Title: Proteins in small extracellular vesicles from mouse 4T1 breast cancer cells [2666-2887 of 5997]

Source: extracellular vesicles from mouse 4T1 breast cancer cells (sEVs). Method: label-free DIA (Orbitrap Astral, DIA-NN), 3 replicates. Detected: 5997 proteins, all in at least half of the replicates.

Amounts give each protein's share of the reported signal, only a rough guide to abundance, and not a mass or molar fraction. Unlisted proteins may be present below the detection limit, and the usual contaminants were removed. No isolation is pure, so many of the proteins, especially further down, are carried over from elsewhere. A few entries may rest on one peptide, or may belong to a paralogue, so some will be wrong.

- Adamts4 – A disintegrin and metalloproteinase with thrombospondin motifs 4 [25 ppm]
- Col5a1 – Collagen alpha-1(V) chain [25 ppm]
- Usp19 – Ubiquitin carboxyl-terminal hydrolase 19 [25 ppm]
- Vma21 – Vacuolar ATPase assembly integral membrane protein Vma21 [25 ppm]
- Fam110a – Protein FAM110A [25 ppm]
- Lypla2 – Acyl-protein thioesterase 2 [24 ppm]
- Grn – Progranulin [24 ppm]
- Mrps24 – Small ribosomal subunit protein uS3m [24 ppm, found in 2 of 3]
- Dgcr2 – Integral membrane protein DGCR2/IDD [24 ppm]
- Hapln1 – Hyaluronan and proteoglycan link protein 1 [24 ppm]
- Arpin – Arpin [24 ppm]
- Prag1 – Inactive tyrosine-protein kinase PRAG1 [24 ppm]
- Arsb – Arylsulfatase B [24 ppm]
- Nt5dc1 – 5'-nucleotidase domain-containing protein 1 [24 ppm]
- Elmo2 – Engulfment and cell motility protein 2 [24 ppm]
- Safb – Scaffold attachment factor B1 [24 ppm]
- Vps39 – Vam6/Vps39-like protein [24 ppm]
- Heatr3 – HEAT repeat-containing protein 3 [24 ppm]
- Ints6 – Integrator complex subunit 6 [24 ppm]
- Cobll1 – Cordon-bleu protein-like 1 [24 ppm]
- Bysl – Bystin [24 ppm]
- L3hypdh – Trans-L-3-hydroxyproline dehydratase [24 ppm]
- Man1b1 – Endoplasmic reticulum mannosyl-oligosaccharide 1,2-alpha-mannosidase [24 ppm]
- Sphk1 – Sphingosine kinase 1 [24 ppm]
- Atp6ap1 – V-type proton ATPase subunit S1 [24 ppm]
- Bop1 – Ribosome biogenesis protein BOP1 [24 ppm]
- Scrn2 – Secernin-2 [24 ppm]
- Txnrd2 – Thioredoxin reductase 2, mitochondrial [24 ppm]
- Lrrc8a – Volume-regulated anion channel subunit LRRC8A [24 ppm]
- Sec61b – Protein transport protein Sec61 subunit beta [24 ppm]
- Mms19 – MMS19 nucleotide excision repair protein homolog [24 ppm]
- Rgs12 – Regulator of G-protein signaling 12 [24 ppm]
- Prkci – Protein kinase C iota type [24 ppm]
- Tspan1 – Tetraspanin-1 [24 ppm]
- Carnmt1 – Carnosine N-methyltransferase [24 ppm]
- Nol11 – Nucleolar protein 11 [24 ppm]
- Prkag2 – 5'-AMP-activated protein kinase subunit gamma-2 [24 ppm]
- Cenpv – Centromere protein V [24 ppm]
- Imp3 – U3 small nucleolar ribonucleoprotein protein IMP3 [24 ppm]
- Ripor1 – Rho family-interacting cell polarization regulator 1 [24 ppm]
- H1-1 – Histone H1.1 [24 ppm]
- Cog2 – Conserved oligomeric Golgi complex subunit 2 [24 ppm]
- Bclaf1 – Bcl-2-associated transcription factor 1 [24 ppm]
- Calu – Calumenin [24 ppm]
- Cmtr1 – Cap-specific mRNA (nucleoside-2'-O-)-methyltransferase 1 [24 ppm]
- Arhgef5 – Rho guanine nucleotide exchange factor 5 [24 ppm]
- Plaur – Urokinase plasminogen activator surface receptor [24 ppm]
- Plod1 – Procollagen-lysine,2-oxoglutarate 5-dioxygenase 1 [24 ppm]
- Lrrc7 – Leucine-rich repeat-containing protein 7 [24 ppm]
- St3gal6 – Type 2 lactosamine alpha-2,3-sialyltransferase [24 ppm]
- Rasa4 – Ras GTPase-activating protein 4 [24 ppm]
- Sorcs2 – VPS10 domain-containing receptor SorCS2 [24 ppm]
- Ppp2r5c – Serine/threonine-protein phosphatase 2A 56 kDa regulatory subunit gamma isoform [24 ppm]
- Twf2 – Twinfilin-2 [24 ppm]
- Spryd7 – SPRY domain-containing protein 7 [24 ppm]
- Glt8d1 – Glycosyltransferase 8 domain-containing protein 1 [24 ppm]
- Trip12 – E3 ubiquitin-protein ligase TRIP12 [24 ppm]
- Q8C3W1 – Uncharacterized protein C1orf198 homolog [24 ppm]
- Raly – RNA-binding protein Raly [24 ppm]
- Exosc7 – Exosome complex exonuclease RRP42 [24 ppm]
- Camk1 – Calcium/calmodulin-dependent protein kinase type 1 [24 ppm]
- B4galnt1 – Beta-1,4 N-acetylgalactosaminyltransferase 1 [24 ppm]
- Gss – Glutathione synthetase [24 ppm]
- Smap2 – Stromal membrane-associated protein 2 [24 ppm]
- Rcn1 – Reticulocalbin-1 [24 ppm]
- Atrnl1 – Attractin-like protein 1 [24 ppm]
- Wasf1 – Actin-binding protein WASF1 [24 ppm]
- Gk – Glycerol kinase [24 ppm]
- Ostc – Oligosaccharyltransferase complex subunit OSTC [24 ppm]
- Cdc40 – Pre-mRNA-processing factor 17 [24 ppm]
- Crbn – Protein cereblon [24 ppm]
- Erlin2 – Erlin-2 [24 ppm]
- Inf2 – Inverted formin-2 [24 ppm]
- Eppk1 – Epiplakin [24 ppm]
- Pals1 – Protein PALS1 [24 ppm]
- Bicd2 – Protein bicaudal D homolog 2 [23 ppm]
- Exosc2 – Exosome complex component RRP4 [23 ppm]
- Ctcf – Transcriptional repressor CTCF [23 ppm]
- Plekhn1 – Probable pleckstrin homology domain-containing family N member 1 [23 ppm]
- Ndrg2 – Protein NDRG2 [23 ppm]
- Nup133 – Nuclear pore complex protein Nup133 [23 ppm]
- Dohh – Deoxyhypusine hydroxylase [23 ppm]
- Aox1 – Aldehyde oxidase 1 [23 ppm]
- Zdhhc9 – Palmitoyltransferase ZDHHC9 [23 ppm]
- Lpl – Lipoprotein lipase [23 ppm]
- Cryzl1 – Quinone oxidoreductase-like protein 1 [23 ppm]
- Alkbh5 – RNA demethylase ALKBH5 [23 ppm]
- Ckm – Creatine kinase M-type [23 ppm]
- Fkbp2 – Peptidyl-prolyl cis-trans isomerase FKBP2 [23 ppm]
- Cnn2 – Calponin-2 [23 ppm]
- Akt1 – RAC-alpha serine/threonine-protein kinase [23 ppm]
- Dynlrb1 – Dynein light chain roadblock-type 1 [23 ppm]
- Prpf38a – Pre-mRNA-splicing factor 38A [23 ppm]
- Pip4k2c – Phosphatidylinositol 5-phosphate 4-kinase type-2 gamma [23 ppm]
- Rmc1 – Regulator of MON1-CCZ1 complex [23 ppm]
- Ppp1r12a – Protein phosphatase 1 regulatory subunit 12A [23 ppm]
- Naga – Alpha-N-acetylgalactosaminidase [23 ppm]
- Gaa – Lysosomal alpha-glucosidase [23 ppm]
- Gtf2b – Transcription initiation factor IIB [23 ppm]
- Kdf1 – Keratinocyte differentiation factor 1 [23 ppm]
- Ppl – Periplakin [23 ppm]
- Gphn – Gephyrin [23 ppm]
- Nt5c3b – 7-methylguanosine phosphate-specific 5'-nucleotidase [23 ppm]
- Snap47 – Synaptosomal-associated protein 47 [23 ppm]
- Stat5b – Signal transducer and activator of transcription 5B [23 ppm]
- Map2k4 – Dual specificity mitogen-activated protein kinase kinase 4 [23 ppm]
- Srpk2 – SRSF protein kinase 2 [23 ppm]
- Ctsl – Procathepsin L [23 ppm]
- Vps51 – Vacuolar protein sorting-associated protein 51 homolog [23 ppm]
- Trappc6b – Trafficking protein particle complex subunit 6B [23 ppm]
- Plekhh2 – Pleckstrin homology domain-containing family H member 2 [23 ppm]
- Ccar1 – Cell division cycle and apoptosis regulator protein 1 [23 ppm]
- Gba1 – Lysosomal acid glucosylceramidase [23 ppm]
- Mvd – Diphosphomevalonate decarboxylase [23 ppm]
- Ppil1 – Peptidyl-prolyl cis-trans isomerase-like 1 [23 ppm]
- Csnk1g2 – Casein kinase I isoform gamma-2 [23 ppm]
- Epm2aip1 – EPM2A-interacting protein 1 [23 ppm]
- Hgfac – Hepatocyte growth factor activator serine protease [23 ppm]
- Pear1 – Platelet endothelial aggregation receptor 1 [23 ppm]
- Cip2a – Protein CIP2A [23 ppm]
- Fbxw11 – F-box/WD repeat-containing protein 11 [23 ppm]
- Ca9 – Carbonic anhydrase 9 [23 ppm]
- Fbxo22 – F-box only protein 22 [23 ppm]
- Ppp3cb – Serine/threonine-protein phosphatase 2B catalytic subunit beta isoform [23 ppm]
- Dnajb14 – DnaJ homolog subfamily B member 14 [23 ppm]
- Oasl1 – 2'-5'-oligoadenylate synthase-like protein 1 [23 ppm]
- Slc26a2 – Sulfate transporter [23 ppm]
- Rpl7l1 – Large ribosomal subunit protein uL30-like 1 [23 ppm]
- Aarsd1 – Alanyl-tRNA editing protein Aarsd1 [23 ppm]
- Extl2 – Exostosin-like 2 [23 ppm]
- Usp4 – Ubiquitin carboxyl-terminal hydrolase 4 [23 ppm]
- Rptor – Regulatory-associated protein of mTOR [23 ppm]
- Txndc5 – Thioredoxin domain-containing protein 5 [23 ppm]
- Cd68 – Macrosialin [23 ppm]
- Rpa3 – Replication protein A 14 kDa subunit [23 ppm]
- Mbnl2 – Muscleblind-like protein 2 [23 ppm]
- Dnajb2 – DnaJ homolog subfamily B member 2 [23 ppm]
- Efemp2 – EGF-containing fibulin-like extracellular matrix protein 2 [23 ppm]
- Pdia4 – Protein disulfide-isomerase A4 [23 ppm]
- Ppp5c – Serine/threonine-protein phosphatase 5 [23 ppm]
- Rfc4 – Replication factor C subunit 4 [23 ppm]
- Cpsf3 – Cleavage and polyadenylation specificity factor subunit 3 [23 ppm]
- Seh1l – Nucleoporin SEH1 [23 ppm]
- Tmem43 – Transmembrane protein 43 [23 ppm]
- Emc8 – ER membrane protein complex subunit 8 [23 ppm]
- Thbs4 – Thrombospondin-4 [23 ppm]
- Cog3 – Conserved oligomeric Golgi complex subunit 3 [23 ppm]
- Ubr3 – E3 ubiquitin-protein ligase UBR3 [23 ppm]
- Rock1 – Rho-associated protein kinase 1 [23 ppm]
- Setd7 – Histone-lysine N-methyltransferase SETD7 [23 ppm]
- Nmral1 – NmrA-like family domain-containing protein 1 [23 ppm]
- Pcm1 – Pericentriolar material 1 protein [23 ppm]
- Siae – Sialate O-acetylesterase [23 ppm]
- Ppih – Peptidyl-prolyl cis-trans isomerase H [23 ppm]
- Pes1 – Pescadillo homolog [23 ppm]
- Dhx36 – ATP-dependent DNA/RNA helicase DHX36 [23 ppm]
- Pum3 – Pumilio homolog 3 [23 ppm]
- Gak – Cyclin-G-associated kinase [23 ppm]
- Mcmbp – Mini-chromosome maintenance complex-binding protein [23 ppm]
- Cdc42ep1 – Cdc42 effector protein 1 [23 ppm]
- Dcaf7 – DDB1- and CUL4-associated factor 7 [23 ppm]
- Iap – IgE-binding protein [23 ppm]
- Rbms1 – RNA-binding motif, single-stranded-interacting protein 1 [23 ppm]
- Ranbp3 – Ran-binding protein 3 [22 ppm]
- Glmn – Glomulin [22 ppm]
- Ankrd28 – Serine/threonine-protein phosphatase 6 regulatory ankyrin repeat subunit A [22 ppm]
- Ca13 – Carbonic anhydrase 13 [22 ppm]
- Phka1 – Phosphorylase b kinase regulatory subunit alpha, skeletal muscle isoform [22 ppm]
- Mib1 – E3 ubiquitin-protein ligase MIB1 [22 ppm]
- Cpox – Oxygen-dependent coproporphyrinogen-III oxidase, mitochondrial [22 ppm]
- Plcg1 – 1-phosphatidylinositol 4,5-bisphosphate phosphodiesterase gamma-1 [22 ppm]
- Peak1 – Inactive tyrosine-protein kinase PEAK1 [22 ppm]
- Map4k5 – Mitogen-activated protein kinase kinase kinase kinase 5 [22 ppm]
- Erbb3 – Receptor tyrosine-protein kinase erbB-3 [22 ppm]
- Opa1 – Dynamin-like GTPase OPA1, mitochondrial [22 ppm]
- Junb – Transcription factor JunB [22 ppm]
- Prim2 – DNA primase large subunit [22 ppm]
- Nelfcd – Negative elongation factor D [22 ppm]
- Ctdspl2 – CTD small phosphatase-like protein 2 [22 ppm]
- Paf1 – RNA polymerase II-associated factor 1 homolog [22 ppm]
- Rpn2 – Dolichyl-diphosphooligosaccharide--protein glycosyltransferase subunit 2 [22 ppm]
- Ptbp3 – Polypyrimidine tract-binding protein 3 [22 ppm]
- B4galt5 – Beta-1,4-galactosyltransferase 5 [22 ppm]
- Commd3 – COMM domain-containing protein 3 [22 ppm]
- Ubash3b – Ubiquitin-associated and SH3 domain-containing protein B [22 ppm]
- Icam1 – Intercellular adhesion molecule 1 [22 ppm]
- Apobec3 – DNA dC->dU-editing enzyme APOBEC-3 [22 ppm]
- Gatad2b – Transcriptional repressor p66-beta [22 ppm]
- Surf4 – Surfeit locus protein 4 [22 ppm]
- Abhd14b – Putative protein-lysine deacylase ABHD14B [22 ppm]
- Ptgr1 – Prostaglandin reductase 1 [22 ppm]
- Tk1 – Thymidine kinase, cytosolic [22 ppm]
- Mrgpre – Mas-related G-protein coupled receptor member E [22 ppm]
- Rfc3 – Replication factor C subunit 3 [22 ppm]
- Ammecr1 – Nuclear protein AMMECR1 [22 ppm]
- Myo10 – Unconventional myosin-X [22 ppm]
- Lpgat1 – Acyl-CoA:lysophosphatidylglycerol acyltransferase 1 [22 ppm]
- Vamp3 – Vesicle-associated membrane protein 3 [22 ppm]
- Nvl – Nuclear valosin-containing protein-like [22 ppm]
- Celsr1 – Cadherin EGF LAG seven-pass G-type receptor 1 [22 ppm]
- Lrch3 – DISP complex protein LRCH3 [22 ppm]
- Arglu1 – Arginine and glutamate-rich protein 1 [22 ppm]
- Tufm – Elongation factor Tu, mitochondrial [22 ppm]
- Isg20 – Interferon-stimulated gene 20 kDa protein [22 ppm]
- Nacc1 – Nucleus accumbens-associated protein 1 [22 ppm]
- Fas – Tumor necrosis factor receptor superfamily member 6 [22 ppm]
- Pabpn1 – Polyadenylate-binding protein 2 [22 ppm]
- Col16a1 – Collagen alpha-1(XVI) chain [22 ppm]
- Tbca – Tubulin-specific chaperone A [22 ppm]
- Ube2q1 – Ubiquitin-conjugating enzyme E2 Q1 [22 ppm]
- Cdv3 – Protein CDV3 [22 ppm]
- Pip4k2a – Phosphatidylinositol 5-phosphate 4-kinase type-2 alpha [22 ppm]
- Ubqln2 – Ubiquilin-2 [22 ppm]
- Gmfb – Glia maturation factor beta [22 ppm]
- Rcl1 – RNA 3'-terminal phosphate cyclase-like protein [22 ppm]
- Akr1c13 – Aldo-keto reductase family 1 member C13 [22 ppm]
- Dst – Dystonin [22 ppm]
- Serbp1 – SERPINE1 mRNA-binding protein 1 [22 ppm]
- Mapk14 – Mitogen-activated protein kinase 14 [22 ppm]
- Tcea1 – Transcription elongation factor A protein 1 [22 ppm]
- Tnks1bp1 – 182 kDa tankyrase-1-binding protein [22 ppm]
- Map3k4 – Mitogen-activated protein kinase kinase kinase 4 [22 ppm]